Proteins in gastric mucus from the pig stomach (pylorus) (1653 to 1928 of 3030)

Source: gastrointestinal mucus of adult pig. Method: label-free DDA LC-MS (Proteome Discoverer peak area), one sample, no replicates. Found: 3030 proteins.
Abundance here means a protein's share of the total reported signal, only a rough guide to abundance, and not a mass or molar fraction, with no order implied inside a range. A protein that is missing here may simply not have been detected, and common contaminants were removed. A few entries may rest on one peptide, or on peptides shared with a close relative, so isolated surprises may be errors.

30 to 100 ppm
Alanyl-tRNA synthetase 2, mitochondrial (AARS2); Adenylate kinase isoenzyme 1 (AK1); Aldehyde dehydrogenase 16 family member A1 (ALDH16A1); Arylsulfatase E (ARSE); N-acylsphingosine amidohydrolase 1 (ASAH1); BCL2 associated transcription factor 1 (BCLAF1); Bromodomain containing 3 (BRD3); Bromodomain containing 4 (BRD4); Caspase-8 (CASP8).
Uncharacterized protein (CCDC141); Uncharacterized protein (CHMP5); Component of oligomeric golgi complex 1 (COG1); Carboxypeptidase D (CPD); DnaJ heat shock protein family (Hsp40) member C25 (DNAJC25); Dipeptidyl peptidase 9 (DPP9); Developmentally-regulated GTP-binding protein 1 (DRG1); Elongation factor Tu GTP binding domain containing 2 (EFTUD2); Eukaryotic translation initiation factor 2 alpha kinase 2 (EIF2AK2).
Eukaryotic translation initiation factor 3 subunit H (EIF3H); Eukaryotic translation initiation factor 3 subunit I (EIF3I); Eukaryotic translation initiation factor 5B (EIF5B); Uncharacterized protein (ERP44); Peptidylprolyl isomerase (FKBP3); Tyrosine-protein kinase (FYN); Glutaredoxin 5 (GLRX5); Guanine nucleotide-binding protein G(s) subunit alpha (GNAS); Golgi SNAP receptor complex member 1 (GOSR1).
Aspartate aminotransferase, cytoplasmic (GOT1); H1 histone family member 0 (H1F0); Uncharacterized protein (INF2); Lamin-B receptor (LBR); HLA class II histocompatibility antigen, DRB1-4 beta chain isoform X2 (LOC100153139); SPATA31 domain-containing protein (LOC100525024); U6 snRNA-associated Sm-like protein LSm8 (LSM8); Mago homolog, exon junction complex subunit (MAGOH); Non-specific serine/threonine protein kinase (MARK2).
MER proto-oncogene, tyrosine kinase (MERTK); Methionine aminopeptidase 2 (METAP2); MAX dimerization protein MLX (MLX); N-acyl phosphatidylethanolamine phospholipase D (NAPEPLD); CHCH domain-containing protein (NDUFA8); Prolyl 3-hydroxylase 1 (P3H1); Peptidyl arginine deiminase 2 (PADI2); Protein-L-isoaspartate(D-aspartate) O-methyltransferase (PCMT1); Plasminogen receptor with a C-terminal lysine (PLGRKT).
Protein phosphatase, Mg2+/Mn2+ dependent 1H (PPM1H); Pre-mRNA processing factor 4 (PRPF4); Prosaposin (PSAP); Proteasome subunit beta (PSMB6); Uncharacterized protein (RBM12); Retinol dehydrogenase 13 (RDH13); Serpin family F member 2 (SERPINF2); N-sulfoglucosamine sulfohydrolase (SGSH); Solute carrier family 12 member 2 (SLC12A2).
Solute carrier family 22 member 23 (SLC22A23); Solute carrier family 27 member 6 (SLC27A6); Serine/threonine kinase 39 (STK39); Serine/threonine kinase receptor associated protein (STRAP); Tight junction protein 3 (TJP3); Transmembrane protein 43 (TMEM43); Transmembrane O-mannosyltransferase targeting cadherins 3 (TMTC3); Tripeptidyl peptidase 2 (TPP2); Transient receptor potential cation channel subfamily M member 4 (TRPM4).
Ubiquinol-cytochrome c reductase complex (UQCR10); VPS29 retromer complex component (VPS29); Zinc finger ZZ-type and EF-hand domain containing 1 (ZZEF1).

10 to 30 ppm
ATPase H+ transporting V1 subunit E1 (A0A5G2QGM6); 4-aminobutyrate aminotransferase, mitochondrial (ABAT); Abhydrolase domain containing 10 (ABHD10); Adhesion regulating molecule 1 (ADRM1); 1-acyl-sn-glycerol-3-phosphate acyltransferase (AGPAT2); Adenosylhomocysteinase like 1 (AHCYL1); Adenosylhomocysteinase like 2 (AHCYL2); N-acetylglucosamine-6-phosphate deacetylase (AMDHD2); Muellerian-inhibiting factor (AMH); Apolipoprotein A-IV (APOA4); Apolipoprotein O like (APOOL); Pribosyltran domain-containing protein (APRT); ADP ribosylation factor GTPase activating protein 3 (ARFGAP3); ADP ribosylation factor guanine nucleotide exchange factor 1 (ARFGEF1); ARFGEF family member 3 (ARFGEF3); Uncharacterized protein (ARPC5L); Apoptosis-associated speck-like protein containing a CARD (ASC); Anti-silencing function 1A histone chaperone (ASF1A); Asparaginase and isoaspartyl peptidase 1 (ASRGL1); V-type proton ATPase subunit H (ATP6V1H); Bromodomain testis associated (BRDT); BTB domain containing 9 (BTBD9).
Transcription factor BTF3 (BTF3); Basic leucine zipper and W2 domain-containing protein 1 (BZW1); Carbamoyl-phosphate synthetase 2, aspartate transcarbamylase, and dihydroorotase (CAD); Uncharacterized protein (CBX3); Uncharacterized protein (CHMP1A); Charged multivesicular body protein 4C (CHMP4C); Collagen type VI alpha 1 chain (COL6A1); COP9 constitutive photomorphogenic-like subunit 2 (COPS2); Coenzyme Q7, hydroxylase (COQ7); Carboxypeptidase (CTSA); Uncharacterized protein (CYP20A1); unspecific monooxygenase (CYP2C36); Aspartyl-tRNA synthetase (DARS); Dynactin subunit 5 (DCTN5); Probable ATP-dependent RNA helicase DDX4 (DDX4); DENN domain containing 2D (DENND2D); Uncharacterized protein (DHRS7); Discs large MAGUK scaffold protein 1 (DLG1); DnaJ heat shock protein family (Hsp40) member B6 (DNAJB6); Dolichol-phosphate mannosyltransferase subunit 1 (DPM1); Dipeptidyl peptidase 7 (DPP7); Deltex E3 ubiquitin ligase 3L (DTX3L).
Dynein light chain (DYNLL2); Enoyl-CoA hydratase domain containing 2 (ECHDC2); EF-hand domain family member D1 (EFHD1); EH domain containing 2 (EHD2); Eukaryotic translation initiation factor 1 (EIF1); Elongator complex protein 1 (ELP1); Epidermal growth factor receptor pathway substrate 15 like 1 (EPS15L1); Extended synaptotagmin 1 (ESYT1); Enah/Vasp-like (EVL); Exocyst complex component 4 (EXOC4); Fatty-acid amide hydrolase 1 (FAAH); FERM, ARH/RhoGEF and pleckstrin domain protein 1 (FARP1); Farnesyl-diphosphate farnesyltransferase 1 (FDFT1); Ferredoxin reductase (FDXR); Flap endonuclease 1 (FEN1); Fetuin B (FETUB); Fibrinogen beta chain (FGB); Formin binding protein 1 like (FNBP1L); Far upstream element binding protein 1 (FUBP1); Alpha-L-fucosidase (FUCA2); Galactokinase (GALK1); Polypeptide N-acetylgalactosaminyltransferase (GALNT1).
Polypeptide N-acetylgalactosaminyltransferase (GALNT2); Beta-galactosidase (GLB1); Golgi glycoprotein 1 (GLG1); GLI pathogenesis related 2 (GLIPR2); Glutamine synthetase (GLUL); Guanine monophosphate synthase (GMPS); Gephyrin (GPHN); Alanine aminotransferase 1 (GPT); 3-hydroxyanthranilate 3,4-dioxygenase (HAAO); Hephaestin (HEPH); Histidine triad nucleotide binding protein 1 (HINT1); 3-hydroxy-3-methylglutaryl-CoA synthase 1 (HMGCS1); Putative hydroxypyruvate isomerase (HYI); Interferon induced protein 44 like (IFI44L); Integrin alpha FG-GAP repeat containing 1 (ITFG1); Integral membrane protein 2B (ITM2B); KH-type splicing regulatory protein (KHSRP); KIAA1217 (KIAA1217); Kynurenine aminotransferase 3 (KYAT3); Endoribonuclease LACTB2 (LACTB2); Uncharacterized protein (LAMC1); Dynein light chain (LC8).
Uncharacterized protein (LCT); Amine oxidase (LOC100520329); UDP-glucuronosyltransferase (LOC100623255); Butyrophilin subfamily 1 member A1 isoform X1 (LOC102158214); LRR binding FLII interacting protein 1 (LRRFIP1); Ly1 antibody reactive (LYAR); Mitogen-activated protein kinase kinase 3 (MAP2K3); DCN1-like protein (MCCC1); Mitotic spindle positioning (MISP); Uncharacterized protein (MRPL40); 28S ribosomal protein S15, mitochondrial (MRPS15); ATP synthase F(0) complex subunit 8 (MT-ATP8); Myosin IC (MYO1C); Alpha-galactosidase (NAGA); Nicotinamide phosphoribosyltransferase (NAMPT); Nucleosome assembly protein 1-like 4 (NAP1L4); Cytoplasmic protein (NCK2); Nicastrin (NCSTN); NADH dehydrogenase [ubiquinone] 1 alpha subcomplex subunit 6 (NDUFA6); E3 ubiquitin-protein ligase (NEDD4L); Nitrilase family member 2 (NIT2); N-myristoyltransferase 1 (NMT1).
Nitric oxide synthase interacting protein (NOSIP); Aminopeptidase like 1 (NPEPL1); NPL4 homolog, ubiquitin recognition factor (NPLOC4); 5'-nucleotidase, cytosolic IIIA (NT5C3A); Nucleoporin 62 (NUP62); Nuclear transport factor 2 (NUTF2); OXA1L mitochondrial inner membrane protein (OXA1L); Phosphate cytidylyltransferase 1, choline, alpha (PCYT1A); Protein-serine/threonine kinase (PDK2); PDZ domain containing 1 (PDZK1); Proliferation and apoptosis adaptor protein 15 (PEA15); Peroxisomal trans-2-enoyl-CoA reductase (PECR); PRKCA 1-interacting protein (PICK1); 1-phosphatidylinositol 4,5-bisphosphate phosphodiesterase (PLCB3); Pleckstrin homology and RhoGEF domain containing G3 (PLEKHG3); Protein phosphatase 5 catalytic subunit (PPP5C); Non-specific serine/threonine protein kinase (PRKAA1); AAA domain-containing protein (PSMC2); Proteasome 26S subunit, non-ATPase 4 (PSMD4); Proteasome activator complex subunit 3 (PSME3); RAN binding protein 1 (RANBP1); Ran GTPase activating protein 1 (RANGAP1).
RNA binding motif protein 14 (RBM14); RNA binding motif protein 47 (RBM47); Regulator of chromosome condensation 1 (RCC1); Reticulocalbin 2 (RCN2); Reticulophagy regulator 3 (RETREG3); Replication protein A1 (RPA1); Regulation of nuclear pre-mRNA domain containing 1B (RPRD1B); Ribosomal RNA processing 12 homolog (RRP12); RNA 3'-terminal phosphate cyclase (RTCA); Uncharacterized protein (S100A9); SAMM50 sorting and assembly machinery component (SAMM50); Spliceosome associated factor 1, recruiter of U4/U6.U5 tri-snRNP (SART1); Scavenger receptor class B member 2 (SCARB2); Carboxypeptidase (SCPEP1); Serine dehydratase like (SDSL); SEC23 interacting protein (SEC23IP); Protein transport protein Sec24B isoform b (SEC24B); SEL1L adaptor subunit of ERAD E3 ubiquitin ligase (SEL1L); Selenoprotein T (SELENOT); Semaphorin 4B (SEMA4B); Septin 8 (SEPTIN8); Plasminogen activator inhibitor 1 RNA-binding protein isoform 1 (SERBP1).
Pigment epithelium-derived factor (SERPINF1); Small glutamine rich tetratricopeptide repeat containing alpha (SGTA); SH3 domain-binding glutamic acid-rich-like protein (SH3BGRL); SH3 domain containing GRB2 like 2, endophilin A1 (SH3GL2); SH3 domain containing GRB2 like, endophilin B1 (SH3GLB1); Solute carrier family 12 member 6 (SLC12A6); Solute carrier family 37 member 4 (SLC37A4); Solute carrier family 39 member 11 (SLC39A11); Solute carrier family 44 member 1 (SLC44A1); STE20 like kinase (SLK); SWI/SNF related, matrix associated, actin dependent regulator of chromatin, subfamily a, member 5 (SMARCA5); Uncharacterized protein (SMARCD2); Acid sphingomyelinase-like phosphodiesterase (SMPDL3A); Sm domain-containing protein (SNRPF); Sorting nexin 27 (SNX27); Sorting nexin (SNX9); Serine protease inhibitor Kazal-type 4 (SPINK4); Serine peptidase inhibitor, Kunitz type 1 (SPINT1); Serrate, RNA effector molecule (SRRT); Serine/arginine-rich splicing factor 2 (SRSF2); Stromal interaction molecule 1 (STIM1); Striatin-interacting protein 1 (STRIP1).
Syntaxin 8 (STX8); Syntaxin binding protein 3 (STXBP3); Small ubiquitin-related modifier 1 (SUMO1); Sad1 and UNC84 domain containing 2 (SUN2); FACT complex subunit SPT16 (SUPT16H); Switching B cell complex subunit SWAP70 (SWAP70); Synaptophysin like 1 (SYPL1); TFCD_C domain-containing protein (TBCD); F-box-like/WD repeat-containing protein TBL1XR1 isoform 1 (TBL1XR1); Thyroid hormone receptor associated protein 3 (THRAP3); Transmembrane 9 superfamily member (TM9SF2); GDT1 family protein (TMEM165); Ras-related protein Rab-21 (TMEM19); Transmembrane protein 33 (TMEM33); Transmembrane protein 63A (TMEM63A); Trimethyllysine dioxygenase, mitochondrial isoform 1 (TMLHE); Thioredoxin related transmembrane protein 3 (TMX3); Thiamin pyrophosphokinase 1 (TPK1); Translocated promoter region, nuclear basket protein (TPR); Transformer 2 alpha homolog (TRA2A); Telomerase RNA component interacting RNase (TRIR); Thiosulfate sulfurtransferase like domain containing 1 (TSTD1).
Ubiquitin like modifier activating enzyme 5 (UBA5); Ubiquitin conjugating enzyme E2 K (UBE2K); Ubiquitin-fold modifier-conjugating enzyme 1 (UFC1); Ubiquitin recognition factor in ER associated degradation 1 (UFD1); Uncharacterized protein (UFL1); Uridine 5'-monophosphate synthase (UMPS); Unc-45 myosin chaperone A (UNC45A); Ubiquitin specific peptidase 7 (USP7); Vacuolar protein sorting 26-like protein B (VP26B); Exportin 5 (XPO5); X-ray repair cross complementing 6 (XRCC6); Tyrosine-protein kinase (YES1).